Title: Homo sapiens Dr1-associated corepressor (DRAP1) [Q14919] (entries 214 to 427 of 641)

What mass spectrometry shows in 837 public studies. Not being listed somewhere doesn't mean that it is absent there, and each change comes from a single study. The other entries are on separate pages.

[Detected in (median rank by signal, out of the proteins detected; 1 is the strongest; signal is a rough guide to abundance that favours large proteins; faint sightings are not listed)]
patient-derived glioblastoma cells — no. 1800 of 4100 (1 study)
WaGa cells (Homo sapiens with Merkel cell polyomavirus) — no. 1900 of 4200 (1 study)
iPS cells — no. 2400 of 7100 (2 studies, 2100 to 2800)
PNT1A cells — no. 2100 of 5300 (1 study)
jejunal enterocytes — no. 2300 of 6200 (1 study)
peripheral blood leukemia cells — no. 2200 of 5600 (3 studies, 2000 to 2500)
OCI-AML2 cells — no. 2100 of 5200 (2 studies, 1800 to 2400)
prostate cancer organoids — no. 2500 of 7100 (1 study)
SK-BR-3 cells — no. 2200 of 5600 (3 studies, 2000 to 2600)
EA.hy926 cells — no. 2600 of 7900 (2 studies, 1600 to 3600)
gingival fibroblasts (Homo sapiens with Human alphaherpesvirus 1) — no. 2100 of 5200 (1 study)
HFF-1 cells — no. 2200 of 5400 (3 studies, 1500 to 2300)
HFFF-TERT fibroblasts (Homo sapiens with Vaccinia virus) — no. 2400 of 6900 (2 studies, 2100 to 2800)
U2OS cells — no. 2400 of 6400 (15 studies, middle half 1800 to 2800)
NT2-D1 cells — no. 2000 of 4800 (1 study)
SK-N-BE(2) cells — no. 2400 of 6600 (2 studies, 2100 to 2700)
MD55A3 cells — no. 2600 of 7700 (1 study)
BT-549 cells — no. 2500 of 7000 (3 studies, 1700 to 3700)
IGROV1 cells — no. 2100 of 5200 (1 study)
CD34+ hematopoietic stem/progenitor cells — no. 2500 of 7000 (1 study)
H4 neuroglioma cells — no. 1700 of 3500 (1 study)
Caki-1 cells — no. 1400 of 2200 (1 study)
SKM-1 cells — no. 2300 of 6000 (1 study)
iPSC-derived neuronal cells — no. 2600 of 7600 (1 study)
HUVEC — no. 2400 of 6500 (5 studies, 1700 to 3600)
CD4+ T cells — no. 2600 of 7700 (2 studies, 2300 to 2900)
GAMG cells — no. 2500 of 7000 (2 studies, 1700 to 3300)
3D bone model — no. 1700 of 3300 (1 study)
brain organoids (Homo sapiens with Oropouche virus) — no. 2200 of 5200 (1 study)
LM3 cells — no. 2200 of 5300 (1 study)
cortical neurons — no. 1400 of 2200 (1 study)
SNU-C5 cells (Homo sapiens with Escherichia coli) — no. 2900 of 9100 (1 study)
synovial fibroblasts — no. 1900 of 4100 (2 studies, 760 to 3100)
BT40 cells — no. 2000 of 4600 (1 study)
HCT116 cells — no. 2300 of 5700 (28 studies, middle half 1800 to 2700)
PSN1 cells — no. 2800 of 8900 (1 study)
Ewing sarcoma xenograft tumors (Homo sapiens with Mus musculus) — no. 2300 of 5600 (1 study)
BT-474 cells — no. 2400 of 6100 (3 studies, 1700 to 2600)
keratinocytes — no. 1800 of 3700 (2 studies, 1700 to 2000)
skin — no. 2100 of 4800 (3 studies, 1300 to 2800)
ALL-SIL cells — no. 1700 of 3300 (1 study)
OVCAR-8 cells — no. 2400 of 6300 (2 studies, 1600 to 3200)
HD-MB03 cells — no. 2000 of 4300 (2 studies, 1600 to 2400)
THP-1 cells (Homo sapiens with Mycobacterium marinum) — no. 1700 of 3100 (1 study)
podocytes — no. 1500 of 2400 (1 study)
HFFF-TERT fibroblasts — no. 2500 of 6900 (2 studies, 2100 to 3000)
Burkitt lymphoma tumor — no. 2100 of 4900 (1 study)
skin fibroblasts — no. 2100 of 4500 (6 studies, 1100 to 4100)
Expi293F cells — no. 1800 of 3400 (1 study)
intermediate monocytes — no. 2000 of 4100 (1 study)
giant cell tumor of bone cells — no. 2600 of 7000 (1 study)
SNU-C5 cells — no. 2800 of 8000 (1 study)
iPSC-derived cardiomyocytes — no. 2500 of 6200 (5 studies, 590 to 4100)
JJN-3 cells — no. 2900 of 8400 (1 study)
monocyte-derived macrophages — no. 2400 of 5800 (4 studies, 1900 to 3000)
lymphoblastoid cells — no. 1900 of 3600 (2 studies, 1500 to 2200)
Ishikawa cells — no. 2300 of 5400 (2 studies, 2100 to 2500)
SUM159PT cells — no. 2300 of 5600 (5 studies, 1600 to 2800)
RD cells — no. 2800 of 7700 (2 studies, 2000 to 3500)
cultured cancer cells — no. 2900 of 8300 (1 study)
OCI-AML5 cells — no. 2400 of 5900 (1 study)
vertebra — no. 2400 of 5700 (1 study)
breast — no. 2700 of 7300 (1 study)
dermal microvascular endothelial cells — no. 2600 of 6700 (2 studies, 770 to 4400)
bone marrow plasma cells — no. 2400 of 5900 (1 study)
MIA PaCa-2 cells — no. 2400 of 5600 (10 studies, middle half 1600 to 2600)
KGN cells — no. 2000 of 4100 (3 studies, 1900 to 2800)
HFFF-TERT fibroblasts (Homo sapiens with Human betaherpesvirus 5) — no. 2700 of 7000 (2 studies, 2100 to 3200)
JeKo-1 cells — no. 2400 of 5500 (1 study)
ARPE-19 cells — no. 2600 of 6600 (2 studies, 1300 to 3900)
osteosarcoma cells — no. 2700 of 7100 (1 study)
AGS cells — no. 2600 of 6500 (2 studies, 1800 to 3400)
DAOY cells — no. 2500 of 5900 (2 studies, 930 to 4000)
coronary artery endothelial cells — no. 2200 of 4800 (1 study)
tumor pericytes — no. 2400 of 5600 (1 study)
peripheral blood mononuclear cells — no. 2600 of 6500 (2 studies, 1500 to 3700)
metastatic pancreatic ductal adenocarcinoma tumor — no. 2700 of 7000 (1 study)
DLD-1 cells — no. 2200 of 4600 (7 studies, 1600 to 2600)
OE33 cells — no. 2400 of 5500 (1 study)
renal proximal tubular epithelial cells (Homo sapiens with BK polyomavirus) — no. 2800 of 7500 (1 study)
U251 cells — no. 2400 of 5400 (1 study)
PLB-985 cells — no. 2500 of 5900 (1 study)
testis — no. 2500 of 5700 (1 study)
regulatory T cells — no. 1800 of 3100 (1 study)
glioblastoma stem cells — no. 1900 of 3400 (1 study)
cerebral organoids — no. 2700 of 6800 (5 studies, 1500 to 4500)
renal proximal tubular epithelial cells — no. 2800 of 7500 (1 study)
skin organoid epidermis — no. 2700 of 7100 (1 study)
OCI-Ly1 cells — no. 2900 of 7900 (1 study)
Ewing sarcoma cells — no. 2800 of 7300 (1 study)
AML blasts — no. 2300 of 5000 (1 study)
CD4+ CAR-T cells — no. 2300 of 5100 (1 study)
N/TERT keratinocytes — no. 2200 of 4700 (1 study)
PL-21 cells — no. 2500 of 5700 (1 study)
mesangial cells — no. 2700 of 6800 (1 study)
KM12 cells — no. 2700 of 6700 (1 study)
cancer-associated fibroblasts — no. 2700 of 6700 (2 studies, 2200 to 3200)
A549 cells — no. 2800 of 7300 (14 studies, middle half 2300 to 3500)
carotid atherosclerotic plaque — no. 2200 of 4400 (1 study)
HBEC3-KT cells — no. 2200 of 4600 (1 study)
low-density neutrophils — no. 1900 of 3200 (1 study)
UM-UC-3 cells — no. 2100 of 4100 (2 studies, 1600 to 2700)
SW480 cells — no. 2900 of 7400 (6 studies, 1800 to 3900)
SK-MEL-28 cells — no. 3500 of 11000 (1 study)
MCF-7 cells — no. 2600 of 6100 (22 studies, middle half 2300 to 3300)
blood neutrophils — no. 2100 of 3900 (8 studies, middle half 1900 to 2400)
skin mast cells — no. 1800 of 2900 (1 study)
medulloblastoma — no. 2900 of 7700 (2 studies, 2300 to 3600)
NB1 cells — no. 3100 of 8300 (2 studies, 2000 to 4100)
bone marrow mesenchymal stem cells — no. 2800 of 7100 (1 study)
KM12C cells — no. 2800 of 6800 (1 study)
dermal fibroblasts — no. 2600 of 5800 (6 studies, 1800 to 3300)
HK-2 cells (Homo sapiens with Severe acute respiratory syndrome coronavirus 2) — no. 2200 of 4300 (1 study)
iPSC-derived podocytes — no. 2000 of 3400 (1 study)
HPNE cells — no. 2400 of 4900 (1 study)
midbrain organoids — no. 2700 of 6300 (1 study)
colorectal cancer organoids — no. 2700 of 6200 (1 study)
CD3+ T cells — no. 1900 of 3100 (1 study)
MM6 cells — no. 2600 of 5900 (1 study)
cardiac fibroblasts — no. 2200 of 3900 (1 study)
LN-229 cells — no. 1800 of 2900 (1 study)
HSC-6 cells — no. 2000 of 3200 (1 study)
ovarian tumor — no. 2900 of 7300 (3 studies, 2200 to 3500)
adipose tissue mast cells — no. 1900 of 3000 (1 study)
iPSC-derived retinal pigment epithelium — no. 3000 of 7600 (1 study)
iPSC-derived endothelial cells — no. 2800 of 6700 (1 study)
mature monocyte-derived dendritic cells (Homo sapiens with human herpesvirus 2) — no. 2100 of 3800 (1 study)
Mono-Mac-6 cells — no. 2700 of 6000 (1 study)
pancreas — no. 2700 of 6200 (3 studies, 2200 to 4400)
low-grade serous ovarian carcinoma cell lines — no. 2600 of 5500 (1 study)
peripheral blood AML blasts — no. 2600 of 5500 (1 study)
pancreatic tumor — no. 3200 of 8200 (2 studies, 1700 to 4600)
A549-ACE2 cells — no. 2500 of 5100 (1 study)
H1975 cells — no. 1900 of 3000 (1 study)
iPSC-derived microglia — no. 2900 of 6700 (2 studies, 2400 to 3300)
A549 cells (Homo sapiens with Human adenovirus C serotype 5) — no. 2600 of 5600 (1 study)
NB4 cells — no. 2700 of 6000 (1 study)
brainstem organoids — no. 1900 of 3000 (1 study)
trophectoderm stem cells — no. 1900 of 3000 (1 study)
pluripotent stem cell-derived neurons — no. 2200 of 4100 (1 study)
TEX cells — no. 2900 of 6800 (1 study)
stem cell-derived cardiomyocyte aggregates — no. 2200 of 4000 (1 study)
olfactory neuroepithelial cells — no. 1900 of 2900 (1 study)
pancreatic duct-like organoids — no. 2500 of 5200 (2 studies, 2500 to 2600)
glioblastoma cells — no. 3000 of 7200 (3 studies, 2000 to 3900)
SeAx cells — no. 2100 of 3500 (1 study)
head and neck squamous cell carcinoma tumor — no. 3400 of 9200 (1 study)
T-ALL cells — no. 3100 of 7500 (1 study)
intestinal epithelial cell monolayers — no. 2600 of 5500 (1 study)
SCC13 cells — no. 2400 of 4400 (1 study)
DKFZ-BT40 cells — no. 2700 of 5600 (1 study)
T-REx-293 cells — no. 3000 of 7100 (2 studies, 2800 to 3200)
SK-N-BE(2) cells (Homo sapiens with Human alphaherpesvirus 3) — no. 2700 of 5600 (1 study)
NCI-H1650 cells — no. 2100 of 3300 (1 study)
Huh7 cells — no. 3100 of 7400 (7 studies, 1700 to 4600)
SK-N-SH cells (Homo sapiens with Severe acute respiratory syndrome coronavirus 2) — no. 2500 of 4600 (1 study)
cardiac organoids — no. 2600 of 5200 (2 studies, 1500 to 3800)
A375R cells — no. 2700 of 5600 (1 study)
liver sinusoidal endothelial cells — no. 3000 of 6800 (1 study)
Panc 10.05 cells — no. 2700 of 5500 (1 study)
THP-1 cells (Homo sapiens with Semliki Forest virus) — no. 2600 of 4900 (1 study)
SD-1 cells — no. 2800 of 5700 (1 study)
ML-2 cells — no. 2800 of 5800 (1 study)
Hs 578T cells — no. 2800 of 5800 (1 study)
meninges — no. 2000 of 3100 (1 study)
SIG-M5 cells — no. 2800 of 5800 (1 study)
diffuse intrinsic pontine glioma cells — no. 2300 of 4100 (1 study)
Kasumi-1 cells — no. 2500 of 4500 (3 studies, 2100 to 2700)
cholangiocytes — no. 3200 of 7500 (1 study)
synovial membrane — no. 3100 of 7000 (1 study)
embryonic stem cells — no. 3300 of 8100 (4 studies, 1500 to 4200)
iPSC-derived cardiac cells — no. 3100 of 6800 (1 study)
pheochromocytoma cells — no. 2200 of 3600 (1 study)
lentoid bodies — no. 3500 of 8700 (1 study)
MUTZ-3 cells — no. 2400 of 4200 (1 study)
SK-N-SH cells (Homo sapiens with West Nile virus) — no. 2100 of 3200 (1 study)
A549 cells (Homo sapiens with Influenza A virus) — no. 3100 of 7100 (4 studies, 2800 to 3800)
monocytes — no. 2000 of 3000 (1 study)
pericytes (Homo sapiens with Human immunodeficiency virus 1 with Severe acute respiratory syndrome coronavirus 2) — no. 3000 of 6500 (1 study)
kidney tubular epithelial cells — no. 3600 of 9200 (1 study)
SK-HEP-1 cells — no. 2300 of 3600 (1 study)
blood — no. 2200 of 3400 (1 study)
oral squamous cell carcinoma — no. 2500 of 4600 (1 study)
ChiPS4 cells — no. 2300 of 3900 (1 study)
Calu-3 cells (Homo sapiens with Severe acute respiratory syndrome coronavirus 2) — no. 3300 of 7400 (3 studies, 1700 to 4900)
H441 cells — no. 3300 of 7700 (2 studies, 2200 to 4500)
cerebellum — no. 2300 of 3700 (4 studies, 1100 to 2500)
BeWo b30 cells — no. 2400 of 4000 (1 study)
CHME3 cells — no. 2300 of 3800 (1 study)
LGG275 astrocytoma cells — no. 2800 of 5300 (1 study)
COR-L24 cells — no. 3500 of 8500 (1 study)
astrocytes (Homo sapiens with Human immunodeficiency virus 1 with Severe acute respiratory syndrome coronavirus 2) — no. 2800 of 5600 (1 study)
H9 embryonic stem cells — no. 2600 of 4600 (1 study)
Huh7 cells (Homo sapiens with Severe acute respiratory syndrome coronavirus 2) — no. 2500 of 4200 (1 study)
bone marrow mesenchymal stromal cells — no. 2700 of 4800 (2 studies, 2300 to 3000)
thyroid gland — no. 2500 of 4100 (2 studies, 2200 to 2700)
SK-N-SH cells — no. 2200 of 3300 (1 study)
AsPC-1 cells — no. 2800 of 5300 (2 studies, 1300 to 4300)
SKOV3-IP1 cells — no. 3100 of 6300 (1 study)
enteroids — no. 3100 of 6300 (1 study)
gastric cancer cell lines — no. 3400 of 7500 (1 study)
hepatic stellate cells — no. 3100 of 6400 (1 study)
OV81.2 cells — no. 3300 of 7200 (1 study)
451Lu cells — no. 2500 of 4000 (1 study)
SK-N-SH cells (Homo sapiens with Japanese encephalitis virus) — no. 2200 of 3200 (1 study)
A549 cells (Homo sapiens with Influenza B virus) — no. 2900 of 5300 (1 study)
colon — no. 2600 of 4400 (3 studies, 840 to 3600)
umbilical vein endothelial cells — no. 2900 of 5600 (4 studies, 1700 to 4000)
BxPC-3 cells — no. 2300 of 3400 (2 studies)
DKFZ-BT66 cells — no. 3000 of 5700 (1 study)
exocrine pancreas — no. 3000 of 5800 (2 studies, 2800 to 3200)
osteoblasts — no. 3300 of 7100 (1 study)
MRC-5 cells — no. 2400 of 3500 (1 study)
myoblasts — no. 2300 of 3400 (1 study)